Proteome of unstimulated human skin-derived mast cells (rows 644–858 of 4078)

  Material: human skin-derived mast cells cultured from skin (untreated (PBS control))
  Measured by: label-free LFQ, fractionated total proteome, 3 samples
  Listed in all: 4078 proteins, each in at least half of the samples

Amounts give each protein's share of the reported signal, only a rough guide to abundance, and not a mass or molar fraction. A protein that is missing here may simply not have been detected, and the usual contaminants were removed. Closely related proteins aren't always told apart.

{"gene name": "DPP7", "protein id": "Q9UHL4", "name": "Dipeptidyl peptidase 2", "amount (%)": 0.023}
{"gene name": "PLGRKT", "protein id": "Q9HBL7", "name": "Plasminogen receptor (KT)", "amount (%)": 0.023}
{"gene name": "SMARCA5", "protein id": "O60264", "name": "SWI/SNF-related matrix-associated actin-dependent regulator of chromatin subfamily A member 5", "amount (%)": 0.023}
{"gene name": "CNRIP1", "protein id": "Q96F85", "name": "CB1 cannabinoid receptor-interacting protein 1", "amount (%)": 0.023}
{"gene name": "RALY", "protein id": "Q9UKM9", "name": "RNA-binding protein Raly", "amount (%)": 0.023}
{"gene name": "ERP29", "protein id": "P30040", "name": "Endoplasmic reticulum resident protein 29", "amount (%)": 0.023}
{"gene name": "SF3B2", "protein id": "Q13435", "name": "Splicing factor 3B subunit 2", "amount (%)": 0.023}
{"gene name": "PAICS", "protein id": "P22234", "name": "Bifunctional phosphoribosylaminoimidazole carboxylase/phosphoribosylaminoimidazole succinocarboxamide synthetase", "amount (%)": 0.023}
{"gene name": "ATP6V1C1", "protein id": "P21283", "name": "V-type proton ATPase subunit C 1", "amount (%)": 0.023}
{"gene name": "ILF2", "protein id": "Q12905", "name": "Interleukin enhancer-binding factor 2", "amount (%)": 0.023}
{"gene name": "EFTUD2", "protein id": "Q15029", "name": "116 kDa U5 small nuclear ribonucleoprotein component", "amount (%)": 0.023}
{"gene name": "MLPH", "protein id": "Q9BV36", "name": "Melanophilin", "amount (%)": 0.023}
{"gene name": "ESD", "protein id": "P10768", "name": "S-formylglutathione hydrolase", "amount (%)": 0.022}
{"gene name": "ACAT2", "protein id": "Q9BWD1", "name": "Acetyl-CoA acetyltransferase, cytosolic", "amount (%)": 0.022}
{"gene name": "GLO1", "protein id": "Q04760", "name": "Lactoylglutathione lyase", "amount (%)": 0.022}
{"gene name": "SLC25A24", "protein id": "Q6NUK1", "name": "Mitochondrial adenyl nucleotide antiporter SLC25A24", "amount (%)": 0.022}
{"gene name": "COPG1", "protein id": "Q9Y678", "name": "Coatomer subunit gamma-1", "amount (%)": 0.022}
{"gene name": "DARS1", "protein id": "P14868", "name": "Aspartate--tRNA ligase, cytoplasmic", "amount (%)": 0.022}
{"gene name": "TFG", "protein id": "Q92734", "name": "Protein TFG", "amount (%)": 0.022}
{"gene name": "WAS", "protein id": "P42768", "name": "Actin nucleation-promoting factor WAS", "amount (%)": 0.022}
{"gene name": "MTDH", "protein id": "Q86UE4", "name": "Protein LYRIC", "amount (%)": 0.022}
{"gene name": "ATIC", "protein id": "P31939", "name": "Bifunctional purine biosynthesis protein ATIC", "amount (%)": 0.022}
{"gene name": "EHD1", "protein id": "Q9H4M9", "name": "EH domain-containing protein 1", "amount (%)": 0.022}
{"gene name": "ERH", "protein id": "P84090", "name": "Enhancer of rudimentary homolog", "amount (%)": 0.022}
{"gene name": "HMGN2", "protein id": "P05204", "name": "Non-histone chromosomal protein HMG-17", "amount (%)": 0.022}
{"gene name": "RPS2", "protein id": "P15880", "name": "Small ribosomal subunit protein uS5", "amount (%)": 0.022}
{"gene name": "ABCF1", "protein id": "Q8NE71", "name": "ATP-binding cassette sub-family F member 1", "amount (%)": 0.022}
{"gene name": "SLC25A1", "protein id": "P53007", "name": "Tricarboxylate transport protein, mitochondrial", "amount (%)": 0.022}
{"gene name": "AK3", "protein id": "Q9UIJ7", "name": "GTP:AMP phosphotransferase AK3, mitochondrial", "amount (%)": 0.022}
{"gene name": "CORO1C", "protein id": "Q9ULV4", "name": "Coronin-1C", "amount (%)": 0.022}
{"gene name": "ITPR1", "protein id": "Q14643", "name": "Inositol 1,4,5-trisphosphate-gated calcium channel ITPR1", "amount (%)": 0.022}
{"gene name": "SRSF2", "protein id": "Q01130", "name": "Serine/arginine-rich splicing factor 2", "amount (%)": 0.022}
{"gene name": "CKAP5", "protein id": "Q14008", "name": "Cytoskeleton-associated protein 5", "amount (%)": 0.022}
{"gene name": "SDSL", "protein id": "Q96GA7", "name": "Serine dehydratase-like", "amount (%)": 0.021}
{"gene name": "LAP3", "protein id": "P28838", "name": "Cytosol aminopeptidase", "amount (%)": 0.021}
{"gene name": "PNP", "protein id": "P00491", "name": "Purine nucleoside phosphorylase", "amount (%)": 0.021}
{"gene name": "COX17", "protein id": "Q14061", "name": "Cytochrome c oxidase copper chaperone", "amount (%)": 0.021}
{"gene name": "FKBP15", "protein id": "Q5T1M5", "name": "FK506-binding protein 15", "amount (%)": 0.021}
{"gene name": "RPL8", "protein id": "P62917", "name": "Large ribosomal subunit protein uL2", "amount (%)": 0.021}
{"gene name": "USP7", "protein id": "Q93009", "name": "Ubiquitin carboxyl-terminal hydrolase 7", "amount (%)": 0.021}
{"gene name": "CTSC", "protein id": "P53634", "name": "Dipeptidyl peptidase 1", "amount (%)": 0.021}
{"gene name": "COX4I1", "protein id": "P13073", "name": "Cytochrome c oxidase subunit 4 isoform 1, mitochondrial", "amount (%)": 0.021}
{"gene name": "PDS5B", "protein id": "Q9NTI5", "name": "Sister chromatid cohesion protein PDS5 homolog B", "amount (%)": 0.021}
{"gene name": "LCP2", "protein id": "Q13094", "name": "Lymphocyte cytosolic protein 2", "amount (%)": 0.021}
{"gene name": "STK4", "protein id": "Q13043", "name": "Serine/threonine-protein kinase 4", "amount (%)": 0.021}
{"gene name": "RANBP1", "protein id": "P43487", "name": "Ran-specific GTPase-activating protein", "amount (%)": 0.021}
{"gene name": "RFX1", "protein id": "P22670", "name": "MHC class II regulatory factor RFX1", "amount (%)": 0.021}
{"gene name": "PRPF8", "protein id": "Q6P2Q9", "name": "Pre-mRNA-processing-splicing factor 8", "amount (%)": 0.021}
{"gene name": "HIBADH", "protein id": "P31937", "name": "3-hydroxyisobutyrate dehydrogenase, mitochondrial", "amount (%)": 0.021}
{"gene name": "PSMB4", "protein id": "P28070", "name": "Proteasome subunit beta type-4", "amount (%)": 0.021}
{"gene name": "PYCARD", "protein id": "Q9ULZ3", "name": "Apoptosis-associated speck-like protein containing a CARD", "amount (%)": 0.021}
{"gene name": "EIF3B", "protein id": "P55884", "name": "Eukaryotic translation initiation factor 3 subunit B", "amount (%)": 0.021}
{"gene name": "RPS16", "protein id": "P62249", "name": "Small ribosomal subunit protein uS9", "amount (%)": 0.021}
{"gene name": "DOCK2", "protein id": "Q92608", "name": "Dedicator of cytokinesis protein 2", "amount (%)": 0.021}
{"gene name": "RAB6A/RAB6B", "protein id": "P20340", "name": "Ras-related protein Rab-6A", "amount (%)": 0.021}
{"gene name": "HNRNPH1", "protein id": "P31943", "name": "Heterogeneous nuclear ribonucleoprotein H", "amount (%)": 0.021}
{"gene name": "SF3B1", "protein id": "O75533", "name": "Splicing factor 3B subunit 1", "amount (%)": 0.021}
{"gene name": "RPL13", "protein id": "P26373", "name": "Large ribosomal subunit protein eL13", "amount (%)": 0.02}
{"gene name": "EML2", "protein id": "O95834", "name": "Echinoderm microtubule-associated protein-like 2", "amount (%)": 0.02}
{"gene name": "UBA7", "protein id": "P41226", "name": "Ubiquitin-like modifier-activating enzyme 7", "amount (%)": 0.02}
{"gene name": "DNM1L", "protein id": "O00429", "name": "Dynamin-1-like protein", "amount (%)": 0.02}
{"gene name": "NIPSNAP3A", "protein id": "Q9UFN0", "name": "Protein NipSnap homolog 3A", "amount (%)": 0.02}
{"gene name": "PPP3CA", "protein id": "Q08209", "name": "Protein phosphatase 3 catalytic subunit alpha", "amount (%)": 0.02}
{"gene name": "TMED10", "protein id": "P49755", "name": "Transmembrane emp24 domain-containing protein 10", "amount (%)": 0.02}
{"gene name": "LACTB", "protein id": "P83111", "name": "Serine beta-lactamase-like protein LACTB, mitochondrial", "amount (%)": 0.02}
{"gene name": "PRKAR2A", "protein id": "P13861", "name": "cAMP-dependent protein kinase type II-alpha regulatory subunit", "amount (%)": 0.02}
{"gene name": "RRAGC/RRAGD", "protein id": "Q9HB90", "name": "Ras-related GTP-binding protein C", "amount (%)": 0.02}
{"gene name": "SFXN3", "protein id": "Q9BWM7", "name": "Sideroflexin-3", "amount (%)": 0.02}
{"gene name": "SERPINB6", "protein id": "P35237", "name": "Serpin B6", "amount (%)": 0.02}
{"gene name": "GGH", "protein id": "Q92820", "name": "Gamma-glutamyl hydrolase", "amount (%)": 0.02}
{"gene name": "CCAR2", "protein id": "Q8N163", "name": "Cell cycle and apoptosis regulator protein 2", "amount (%)": 0.02}
{"gene name": "DHRS7", "protein id": "Q9Y394", "name": "Dehydrogenase/reductase SDR family member 7", "amount (%)": 0.02}
{"gene name": "GLRX", "protein id": "P35754", "name": "Glutaredoxin-1", "amount (%)": 0.02}
{"gene name": "SF3A1", "protein id": "Q15459", "name": "Splicing factor 3A subunit 1", "amount (%)": 0.02}
{"gene name": "RPS12", "protein id": "P25398", "name": "Small ribosomal subunit protein eS12", "amount (%)": 0.02}
{"gene name": "TOR1AIP1", "protein id": "Q5JTV8", "name": "Torsin-1A-interacting protein 1", "amount (%)": 0.02}
{"gene name": "PABPC4", "protein id": "Q13310", "name": "Polyadenylate-binding protein 4", "amount (%)": 0.02}
{"gene name": "RDX", "protein id": "P35241", "name": "Radixin", "amount (%)": 0.02}
{"gene name": "HNRNPF", "protein id": "P52597", "name": "Heterogeneous nuclear ribonucleoprotein F", "amount (%)": 0.02}
{"gene name": "SYK", "protein id": "P43405", "name": "Tyrosine-protein kinase SYK", "amount (%)": 0.02}
{"gene name": "PSMD1", "protein id": "Q99460", "name": "26S proteasome non-ATPase regulatory subunit 1", "amount (%)": 0.02}
{"gene name": "PSMB8", "protein id": "P28062", "name": "Proteasome subunit beta type-8", "amount (%)": 0.02}
{"gene name": "MYO5A", "protein id": "Q9Y4I1", "name": "Unconventional myosin-Va", "amount (%)": 0.019}
{"gene name": "HINT1", "protein id": "P49773", "name": "Adenosine 5'-monophosphoramidase HINT1", "amount (%)": 0.019}
{"gene name": "AKR1B1", "protein id": "P15121", "name": "Aldo-keto reductase family 1 member B1", "amount (%)": 0.019}
{"gene name": "RPS14", "protein id": "P62263", "name": "Small ribosomal subunit protein uS11", "amount (%)": 0.019}
{"gene name": "FH", "protein id": "P07954", "name": "Fumarate hydratase, mitochondrial", "amount (%)": 0.019}
{"gene name": "CDC37", "protein id": "Q16543", "name": "Hsp90 co-chaperone Cdc37", "amount (%)": 0.019}
{"gene name": "HARS1", "protein id": "P12081", "name": "Histidine--tRNA ligase, cytoplasmic", "amount (%)": 0.019}
{"gene name": "SOD2", "protein id": "P04179", "name": "Superoxide dismutase [Mn], mitochondrial", "amount (%)": 0.019}
{"gene name": "NDUFV3", "protein id": "P56181", "name": "NADH dehydrogenase [ubiquinone] flavoprotein 3, mitochondrial", "amount (%)": 0.019}
{"gene name": "CBR1", "protein id": "P16152", "name": "Carbonyl reductase [NADPH] 1", "amount (%)": 0.019}
{"gene name": "NUCB1", "protein id": "Q02818", "name": "Nucleobindin-1", "amount (%)": 0.019}
{"gene name": "SAR1A", "protein id": "Q9NR31", "name": "Small COPII coat GTPase SAR1A", "amount (%)": 0.019}
{"gene name": "RPS20", "protein id": "P60866", "name": "Small ribosomal subunit protein uS10", "amount (%)": 0.019}
{"gene name": "CENPF", "protein id": "P49454", "name": "Centromere protein F", "amount (%)": 0.019}
{"gene name": "TBXAS1", "protein id": "P24557", "name": "Thromboxane-A synthase", "amount (%)": 0.019}
{"gene name": "UBR4", "protein id": "Q5T4S7", "name": "E3 ubiquitin-protein ligase UBR4", "amount (%)": 0.019}
{"gene name": "SF1", "protein id": "Q15637", "name": "Splicing factor 1", "amount (%)": 0.019}
{"gene name": "ERO1A", "protein id": "Q96HE7", "name": "ERO1-like protein alpha", "amount (%)": 0.019}
{"gene name": "LARS1", "protein id": "Q9P2J5", "name": "Leucine--tRNA ligase, cytoplasmic", "amount (%)": 0.019}
{"gene name": "SYTL3", "protein id": "Q4VX76", "name": "Synaptotagmin-like protein 3", "amount (%)": 0.019}
{"gene name": "PAK1", "protein id": "Q13153", "name": "Serine/threonine-protein kinase PAK 1", "amount (%)": 0.018}
{"gene name": "TOMM70", "protein id": "O94826", "name": "Mitochondrial import receptor subunit TOM70", "amount (%)": 0.018}
{"gene name": "MTPN", "protein id": "P58546", "name": "Myotrophin", "amount (%)": 0.018}
{"gene name": "RUVBL1", "protein id": "Q9Y265", "name": "RuvB-like 1", "amount (%)": 0.018}
{"gene name": "RPS5", "protein id": "P46782", "name": "Small ribosomal subunit protein uS7", "amount (%)": 0.018}
{"gene name": "HNRNPH3", "protein id": "P31942", "name": "Heterogeneous nuclear ribonucleoprotein H3", "amount (%)": 0.018}
{"gene name": "EXOC4", "protein id": "Q96A65", "name": "Exocyst complex component 4", "amount (%)": 0.018}
{"gene name": "GDI1", "protein id": "P31150", "name": "Rab GDP dissociation inhibitor alpha", "amount (%)": 0.018}
{"gene name": "HDGFL2", "protein id": "Q7Z4V5", "name": "Hepatoma-derived growth factor-related protein 2", "amount (%)": 0.018}
{"gene name": "HPRT1", "protein id": "P00492", "name": "Hypoxanthine-guanine phosphoribosyltransferase", "amount (%)": 0.018}
{"gene name": "RPL11", "protein id": "P62913", "name": "Large ribosomal subunit protein uL5", "amount (%)": 0.018}
{"gene name": "CAPZA2", "protein id": "P47755", "name": "F-actin-capping protein subunit alpha-2", "amount (%)": 0.018}
{"gene name": "NOP56", "protein id": "O00567", "name": "Nucleolar protein 56", "amount (%)": 0.018}
{"gene name": "ACSF2", "protein id": "Q96CM8", "name": "Medium-chain acyl-CoA ligase ACSF2, mitochondrial", "amount (%)": 0.018}
{"gene name": "GOT1", "protein id": "P17174", "name": "Aspartate aminotransferase, cytoplasmic", "amount (%)": 0.018}
{"gene name": "CLIP1", "protein id": "P30622", "name": "CAP-Gly domain-containing linker protein 1", "amount (%)": 0.018}
{"gene name": "RPS7", "protein id": "P62081", "name": "Small ribosomal subunit protein eS7", "amount (%)": 0.018}
{"gene name": "S100A10", "protein id": "P60903", "name": "Protein S100-A10", "amount (%)": 0.018}
{"gene name": "HAGH", "protein id": "Q16775", "name": "Hydroxyacylglutathione hydrolase, mitochondrial", "amount (%)": 0.018}
{"gene name": "EXOC1", "protein id": "Q9NV70", "name": "Exocyst complex component 1", "amount (%)": 0.018}
{"gene name": "CCAR1", "protein id": "Q8IX12", "name": "Cell division cycle and apoptosis regulator protein 1", "amount (%)": 0.018}
{"gene name": "RPL13A", "protein id": "P40429", "name": "Large ribosomal subunit protein uL13", "amount (%)": 0.018}
{"gene name": "ACOT9", "protein id": "Q9Y305", "name": "Acyl-coenzyme A thioesterase 9, mitochondrial", "amount (%)": 0.018}
{"gene name": "VAMP7", "protein id": "P51809", "name": "Vesicle-associated membrane protein 7", "amount (%)": 0.017}
{"gene name": "RECQL", "protein id": "P46063", "name": "ATP-dependent DNA helicase Q1", "amount (%)": 0.017}
{"gene name": "PIP4K2B", "protein id": "P78356", "name": "Phosphatidylinositol 5-phosphate 4-kinase type-2 beta", "amount (%)": 0.017}
{"gene name": "CACYBP", "protein id": "Q9HB71", "name": "Calcyclin-binding protein", "amount (%)": 0.017}
{"gene name": "IPO5", "protein id": "O00410", "name": "Importin-5", "amount (%)": 0.017}
{"gene name": "GSTK1", "protein id": "Q9Y2Q3", "name": "Glutathione S-transferase kappa 1", "amount (%)": 0.017}
{"gene name": "DNM2", "protein id": "P50570", "name": "Dynamin-2", "amount (%)": 0.017}
{"gene name": "MRE11", "protein id": "P49959", "name": "Double-strand break repair protein MRE11", "amount (%)": 0.017}
{"gene name": "GLIPR2", "protein id": "Q9H4G4", "name": "Golgi-associated plant pathogenesis-related protein 1", "amount (%)": 0.017}
{"gene name": "RPL18A", "protein id": "Q02543", "name": "Large ribosomal subunit protein eL20", "amount (%)": 0.017}
{"gene name": "HSPB1", "protein id": "P04792", "name": "Heat shock protein beta-1", "amount (%)": 0.017}
{"gene name": "RPL10/RPL10L", "protein id": "P27635", "name": "Large ribosomal subunit protein uL16", "amount (%)": 0.017}
{"gene name": "HTATIP2", "protein id": "Q9BUP3", "name": "Protein HTATIP2", "amount (%)": 0.017}
{"gene name": "TRIM25", "protein id": "Q14258", "name": "E3 ubiquitin/ISG15 ligase TRIM25", "amount (%)": 0.017}
{"gene name": "SERBP1", "protein id": "Q8NC51", "name": "SERPINE1 mRNA-binding protein 1", "amount (%)": 0.017}
{"gene name": "FDXR", "protein id": "P22570", "name": "NADPH:adrenodoxin oxidoreductase, mitochondrial", "amount (%)": 0.017}
{"gene name": "PSMC4", "protein id": "P43686", "name": "26S proteasome regulatory subunit 6B", "amount (%)": 0.017}
{"gene name": "TAX1BP1", "protein id": "Q86VP1", "name": "Tax1-binding protein 1", "amount (%)": 0.017}
{"gene name": "LNPEP", "protein id": "Q9UIQ6", "name": "Leucyl-cystinyl aminopeptidase", "amount (%)": 0.017}
{"gene name": "AP1G1", "protein id": "O43747", "name": "AP-1 complex subunit gamma-1", "amount (%)": 0.017}
{"gene name": "HDLBP", "protein id": "Q00341", "name": "Vigilin", "amount (%)": 0.017}
{"gene name": "RUFY1", "protein id": "Q96T51", "name": "RUN and FYVE domain-containing protein 1", "amount (%)": 0.017}
{"gene name": "AARS2", "protein id": "Q5JTZ9", "name": "Alanine--tRNA ligase, mitochondrial", "amount (%)": 0.017}
{"gene name": "PAG1", "protein id": "Q9NWQ8", "name": "Phosphoprotein associated with glycosphingolipid-enriched microdomains 1", "amount (%)": 0.017}
{"gene name": "TPT1", "protein id": "P13693", "name": "Translationally-controlled tumor protein", "amount (%)": 0.017}
{"gene name": "DYNLL2", "protein id": "Q96FJ2", "name": "Dynein light chain 2, cytoplasmic", "amount (%)": 0.017}
{"gene name": "ATOX1", "protein id": "O00244", "name": "Copper transport protein ATOX1", "amount (%)": 0.017}
{"gene name": "DNAJC8", "protein id": "O75937", "name": "DnaJ homolog subfamily C member 8", "amount (%)": 0.017}
{"gene name": "FKBP1A", "protein id": "P62942", "name": "Peptidyl-prolyl cis-trans isomerase FKBP1A", "amount (%)": 0.016}
{"gene name": "EIF3H", "protein id": "O15372", "name": "Eukaryotic translation initiation factor 3 subunit H", "amount (%)": 0.016}
{"gene name": "NOP58", "protein id": "Q9Y2X3", "name": "Nucleolar protein 58", "amount (%)": 0.016}
{"gene name": "ARF6", "protein id": "P62330", "name": "ADP-ribosylation factor 6", "amount (%)": 0.016}
{"gene name": "LETM1", "protein id": "O95202", "name": "Mitochondrial proton/calcium exchanger protein", "amount (%)": 0.016}
{"gene name": "PRKCA", "protein id": "P17252", "name": "Protein kinase C alpha type", "amount (%)": 0.016}
{"gene name": "ENPP3", "protein id": "O14638", "name": "Ectonucleotide pyrophosphatase/phosphodiesterase family member 3", "amount (%)": 0.016}
{"gene name": "ERLIN2", "protein id": "O94905", "name": "Erlin-2", "amount (%)": 0.016}
{"gene name": "EIF3C/EIF3CL", "protein id": "Q99613", "name": "Eukaryotic translation initiation factor 3 subunit C", "amount (%)": 0.016}
{"gene name": "SRSF3", "protein id": "P84103", "name": "Serine/arginine-rich splicing factor 3", "amount (%)": 0.016}
{"gene name": "PML", "protein id": "P29590", "name": "Protein PML", "amount (%)": 0.016}
{"gene name": "RGS10", "protein id": "O43665", "name": "Regulator of G-protein signaling 10", "amount (%)": 0.016}
{"gene name": "DAPK1", "protein id": "P53355", "name": "Death-associated protein kinase 1", "amount (%)": 0.016}
{"gene name": "SERPINB9", "protein id": "P50453", "name": "Serpin B9", "amount (%)": 0.016}
{"gene name": "COPS7B", "protein id": "Q9H9Q2", "name": "COP9 signalosome complex subunit 7b", "amount (%)": 0.016}
{"gene name": "EML4", "protein id": "Q9HC35", "name": "Echinoderm microtubule-associated protein-like 4", "amount (%)": 0.016}
{"gene name": "NDUFB10", "protein id": "O96000", "name": "NADH dehydrogenase [ubiquinone] 1 beta subcomplex subunit 10", "amount (%)": 0.016}
{"gene name": "PMM2", "protein id": "O15305", "name": "Phosphomannomutase 2", "amount (%)": 0.016}
{"gene name": "PMPCA", "protein id": "Q10713", "name": "Mitochondrial-processing peptidase subunit alpha", "amount (%)": 0.016}
{"gene name": "SNX6", "protein id": "Q9UNH7", "name": "Sorting nexin-6", "amount (%)": 0.016}
{"gene name": "ANKLE2", "protein id": "Q86XL3", "name": "Ankyrin repeat and LEM domain-containing protein 2", "amount (%)": 0.016}
{"gene name": "NUTF2", "protein id": "P61970", "name": "Nuclear transport factor 2", "amount (%)": 0.016}
{"gene name": "SNX2", "protein id": "O60749", "name": "Sorting nexin-2", "amount (%)": 0.016}
{"gene name": "DDT/DDTL", "protein id": "P30046", "name": "D-dopachrome decarboxylase", "amount (%)": 0.016}
{"gene name": "CMTM6", "protein id": "Q9NX76", "name": "CKLF-like MARVEL transmembrane domain-containing protein 6", "amount (%)": 0.016}
{"gene name": "ABRACL", "protein id": "Q9P1F3", "name": "Costars family protein ABRACL", "amount (%)": 0.016}
{"gene name": "NDUFS1", "protein id": "P28331", "name": "NADH-ubiquinone oxidoreductase 75 kDa subunit, mitochondrial", "amount (%)": 0.016}
{"gene name": "PCBP2", "protein id": "Q15366", "name": "Poly(rC)-binding protein 2", "amount (%)": 0.016}
{"gene name": "PI4K2A", "protein id": "Q9BTU6", "name": "Phosphatidylinositol 4-kinase type 2-alpha", "amount (%)": 0.016}
{"gene name": "APMAP", "protein id": "Q9HDC9", "name": "Adipocyte plasma membrane-associated protein", "amount (%)": 0.016}
{"gene name": "STAT3", "protein id": "P40763", "name": "Signal transducer and activator of transcription 3", "amount (%)": 0.016}
{"gene name": "EIF4G1", "protein id": "Q04637", "name": "Eukaryotic translation initiation factor 4 gamma 1", "amount (%)": 0.016}
{"gene name": "CCDC6", "protein id": "Q16204", "name": "Coiled-coil domain-containing protein 6", "amount (%)": 0.016}
{"gene name": "ABCE1", "protein id": "P61221", "name": "ATP-binding cassette sub-family E member 1", "amount (%)": 0.016}
{"gene name": "OLA1", "protein id": "Q9NTK5", "name": "Obg-like ATPase 1", "amount (%)": 0.016}
{"gene name": "NPLOC4", "protein id": "Q8TAT6", "name": "Nuclear protein localization protein 4 homolog", "amount (%)": 0.016}
{"gene name": "OSTF1", "protein id": "Q92882", "name": "Osteoclast-stimulating factor 1", "amount (%)": 0.016}
{"gene name": "ZW10", "protein id": "O43264", "name": "Centromere/kinetochore protein zw10 homolog", "amount (%)": 0.016}
{"gene name": "CYCS", "protein id": "P99999", "name": "Cytochrome c", "amount (%)": 0.015}
{"gene name": "RBM14", "protein id": "Q96PK6", "name": "RNA-binding protein 14", "amount (%)": 0.015}
{"gene name": "PSMA2", "protein id": "P25787", "name": "Proteasome subunit alpha type-2", "amount (%)": 0.015}
{"gene name": "RNPEP", "protein id": "Q9H4A4", "name": "Aminopeptidase B", "amount (%)": 0.015}
{"gene name": "CMPK1", "protein id": "P30085", "name": "UMP-CMP kinase", "amount (%)": 0.015}
{"gene name": "GNAS", "protein id": "P63092", "name": "Guanine nucleotide-binding protein G(s) subunit alpha isoforms short", "amount (%)": 0.015}
{"gene name": "PYGB", "protein id": "P11216", "name": "Glycogen phosphorylase, brain form", "amount (%)": 0.015}
{"gene name": "ATAD3A/ATAD3B", "protein id": "Q9NVI7", "name": "ATPase family AAA domain-containing protein 3A", "amount (%)": 0.015}
{"gene name": "TIMM9", "protein id": "Q9Y5J7", "name": "Mitochondrial import inner membrane translocase subunit Tim9", "amount (%)": 0.015}
{"gene name": "BZW1", "protein id": "Q7L1Q6", "name": "eIF5-mimic protein 2", "amount (%)": 0.015}
{"gene name": "RPL7A", "protein id": "P62424", "name": "Large ribosomal subunit protein eL8", "amount (%)": 0.015}
{"gene name": "DCTN2", "protein id": "Q13561", "name": "Dynactin subunit 2", "amount (%)": 0.015}
{"gene name": "CD99", "protein id": "P14209", "name": "CD99 antigen", "amount (%)": 0.015}
{"gene name": "ANP32B", "protein id": "Q92688", "name": "Acidic leucine-rich nuclear phosphoprotein 32 family member B", "amount (%)": 0.015}
{"gene name": "TARS1", "protein id": "P26639", "name": "Threonine--tRNA ligase 1, cytoplasmic", "amount (%)": 0.015}
{"gene name": "MANBA", "protein id": "O00462", "name": "Beta-mannosidase", "amount (%)": 0.015}
{"gene name": "RAP1GDS1", "protein id": "P52306", "name": "Rap1 GTPase-GDP dissociation stimulator 1", "amount (%)": 0.015}
{"gene name": "OXSR1", "protein id": "O95747", "name": "Serine/threonine-protein kinase OSR1", "amount (%)": 0.015}
{"gene name": "MAT2A", "protein id": "P31153", "name": "S-adenosylmethionine synthase isoform type-2", "amount (%)": 0.015}
{"gene name": "PAFAH1B3", "protein id": "Q15102", "name": "Platelet-activating factor acetylhydrolase IB subunit alpha1", "amount (%)": 0.015}
{"gene name": "SNRPA", "protein id": "P09012", "name": "U1 small nuclear ribonucleoprotein A", "amount (%)": 0.015}
{"gene name": "TES", "protein id": "Q9UGI8", "name": "Testin", "amount (%)": 0.015}
{"gene name": "GARS1", "protein id": "P41250", "name": "Glycine--tRNA ligase", "amount (%)": 0.015}
{"gene name": "THRAP3", "protein id": "Q9Y2W1", "name": "Thyroid hormone receptor-associated protein 3", "amount (%)": 0.015}